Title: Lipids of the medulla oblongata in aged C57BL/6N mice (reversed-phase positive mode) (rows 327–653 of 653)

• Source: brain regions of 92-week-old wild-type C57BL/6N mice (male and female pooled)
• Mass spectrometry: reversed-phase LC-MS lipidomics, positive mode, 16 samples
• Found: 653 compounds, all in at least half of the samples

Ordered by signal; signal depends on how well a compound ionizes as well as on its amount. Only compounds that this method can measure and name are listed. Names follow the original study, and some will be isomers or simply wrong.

SM 42:0;O3; PC 24:0_18:2; PC 24:1_18:2; HexCer 18:2;O2/18:0; PC 35:2; LPC 15:0; PC 18:2_18:2; SHexCer 18:0;O2/24:1; PE O-35:2 or PE P-35:1; PE 40:7; PC 41:6; PC O-38:4 or PC P-38:3; PS 41:1; TG 16:0_18:0_20:1; PE 22:0_18:1; Cer 18:1;O2/24:0; PE O-40:5 or PE P-40:4; PE 41:6; LPC 20:0; DG 18:1_22:4; PE O-42:10; HexCer 18:0;O2/24:2; PC 42:9; TG 16:0_22:6_22:6; HexCer 18:1;O2/26:0.
PC 14:0_16:1; SM 18:2;O2/20:0; HexCer 18:0;O2/20:0; PC 16:0_18:3; PC 43:4; PC 39:5; SM 18:2;O2/16:0; PC 38:4; PC 60:6; HexCer 18:1;O2/19:0; PE 18:0_24:4; LPE 20:0; HexCer 17:1;O3/24:0;O; SM 32:1;O2; CAR 20:1; PC 43:5; PC 44:7; PS 40:7; Sphinganine; PC 32:2; LPC 20:1; DG 17:0_18:1; PE 42:9; Sphingosine 20:1; PE 42:5.
TG 16:0_18:1_18:2; LPE 22:1; PS 42:6; SHexCer 18:1;O2/20:0;O; SHexCer 18:1;O2/18:0;O; PE P-18:0_24:5 or PE O-18:1_24:5; PC 26:1_20:4; TG 16:0_18:0_20:0; PC 41:7; PE 40:3; PE 46:12; HexCer d46:4; TG 18:0_18:1_18:2; PE 16:1_22:6; CAR 16:1; TG O-56:13; DG 32:1; PC O-38:1; PC P-34:2 or PC O-34:3; PC 34:3; LPC 18:2; PC 14:0_20:4; TG 16:0_16:1_18:1; LPC 26:0; HexCer 19:2;O2/24:0.
PC P-40:7 or PC O-40:8; PI-Cer d38:4;O; SHexCer 18:1;O2/26:1; Cer 18:1;O2/22:0; TG 14:0_16:0_18:1; Cer 18:0;O2/18:0; PI 40:4; PC 32:3; PC O-42:4 or PC P-42:3; SM 41:2;O2; TG 18:0_18:1_22:6; DG 23:0_18:1; Cer 18:2;O2/20:0; PI-Cer d40:0;O; LPC 22:0; SM 34:1;O3; PC 14:0_22:6; SHexCer 18:0;O2/24:0; PC 37:5; TG 16:0_18:1_20:4; Cer 18:2;O2/24:1; PC 39:4; Cer 18:2;O2/21:0; Cer 18:1;O2/21:0; SHexCer 18:1;O2/22:1;O.
SM 39:1;O2; PE 36:5; TG 16:0_18:1_22:0; PG 38:6; PC O-42:2 or PC P-42:1; LPC 16:1; LPC 24:1; PS 42:10; CAR 20:0; SM 36:3;O2; DG 18:1_26:1; Cer 40:1;O2; TG 18:0_22:6_22:6; PC 37:3; LPC 23:0; PC 42:4; PS 42:4; PC 15:0_18:2; LPC 22:1; PS 36:3; PC O-39:2 or PC P-39:1; PC 37:6; PE 46:10; PI 36:2; PI 37:4.
DG 34:2; PE 37:1; PC 56:6; CAR 12:0; SHexCer 18:1;O2/23:1; CAR 22:6; PC O-55:6 or PC P-55:5; PC 60:7; PC O-38:0; TG 16:0_18:0_20:4; LPE 16:1; PC 45:5; TG 18:0_18:1_20:4; LPE 20:2; BMP 18:1_22:6; PE 38:7; PC 46:10; TG 16:0_22:4_22:6; Cer 37:1;O2; TG 56:5; PC 41:0; TG 15:0_18:2_18:2; TG 18:1_18:1_18:2; SM 42:4;O2; TG 56:0.
PC 15:0_20:4; PC 58:12; SM 33:1;O2; PS 24:0_18:1; Cer 34:1;O2; LPC 26:1; HexCer 41:2;O2; LPE 17:0; PC 32:0; PE 41:7; TG 18:1_18:1_22:6; TG 16:0_20:4_22:6; LPC O-18:2; DG 16:0_22:6; PE 36:0; CAR 18:2; TG 18:0_18:0_22:6; PC 29:0; LPC 22:4; PE O-40:8; PI 40:7; PC 35:3; PC 35:4; LPC 19:0; PC 39:7.
PC 52:6; TG 46:1; PC 54:7; TG 16:0_18:1_22:5; CE 22:6; PC 17:1_18:2; TG 14:0_16:0_18:2; TG 44:0; TG 18:1_18:1_22:0; PC O-36:6 or PC P-36:5; PE O-36:0; CAR 17:0; LPC O-16:1; PI 38:1; PG 38:5; PS 34:2; PC 44:0; TG 16:0_16:0_20:4; PC 46:2; PC 17:0; TG 58:1; PC 37:4; SHexCer d36:2; PC 22:0_20:3; LPE 20:3.
PC 46:1; LPC O-18:1; PC 52:4; PC 43:0; PI 38:3; PC O-40:5 or PC P-40:4; TG 16:0_17:0_18:0; PC 46:12; TG 18:0_18:0_20:4; Cer 18:0;O2/24:1; PE O-34:0; SHexCer 18:1;O2/16:0; PC 36:0; PC 56:4; LPC 14:0; Cer 18:0;O2/22:0; Cer 18:2;O2/24:0; TG 14:0_15:0_16:0; TG 16:0_18:2_18:2; TG 16:0_18:2_22:6; TG 49:1; LPE 18:2; CAR 14:1; PC 44:6; HexCer d44:2.
PC 44:8; PC O-30:7 or PC P-30:6; BMP 20:4_20:4; PC 16:0_9:0;CHO; PC 46:7; PC 54:5; TG 18:0_20:4_20:4; LPE 24:4; TG 16:0_18:2_20:5; PE P-18:0_22:0 or PE O-18:1_22:0; PE O-38:0; TG 18:0_18:1_20:3; LPC 24:6; CE 20:4; PC 46:4; TG 15:0_16:0_18:2; LPE 24:6; LPC 20:3/0:0; PC O-40:4 or PC P-40:3; TG 16:0_17:0_18:1; PC 44:9; Cer 18:1;O2/24:3; CE 18:4; TG 18:1_18:2_18:2; TG 46:2.
Cer 20:1;O2/24:1; PC 41:3; SM 40:4;O3; TG 18:1_20:4_22:6; PC 58:10; Sphinganine 20:0; TG 53:1; PC 56:7; CL 34:1_36:2; TG 16:0_18:1_22:4; PI 40:8; PC O-29:6 or PC P-29:5; PC O-44:5 or PC P-44:4; PI 36:5; TG 18:1_18:1_24:0; PC 35:5; HexCer 18:0;O2/26:1; PS 39:6; PC 52:5; LPE 22:2; PC 43:6; CAR 22:4; PC 45:7; TG 42:0; CL 32:0_36:2.
TG 18:1_22:6_22:6; PC 48:1; TG 18:1_18:2_22:6; TG 18:1_18:1_22:4; PE 23:1; PC 60:12; PS 44:9; TG 44:1; TG 47:0; LPC 20:2; CAR 15:2; TG 14:0_16:1_20:4; LPC O-18:0; TG 18:1_18:2_22:0; Cer 18:0;O2/23:0; LPE 26:6; PC O-31:6 or PC P-31:5; PE O-36:4 or PE P-36:3; DG 18:2_18:2; LPE 22:3; Sphinganine 24:0; TG 40:0; LPE 24:5; PC P-36:5 or PC O-36:6; TG 48:3.
TG 58:4; PS 42:5; TG 16:0_18:2_20:4; TG 18:1_18:2_18:3; TG 8:0_12:0_12:0; PC 40:8; TG 17:0_18:1_18:1; TG 56:4; Cer 18:0;O2/24:0; TG 15:0_16:1_18:2; LPE 21:0; TG 16:0_18:2_18:3; TG 52:5; Sphinganine 25:0; PC 56:10; TG 51:3; PC 58:11; Cer 18:1;O2/26:0; TG 44:2; CAR 10:0; TG 42:1; TG 50:3; PC 40:4; PC O-25:6 or PC P-25:5; TG 18:0_18:1_20:1.
TG 40:1; CE 20:5.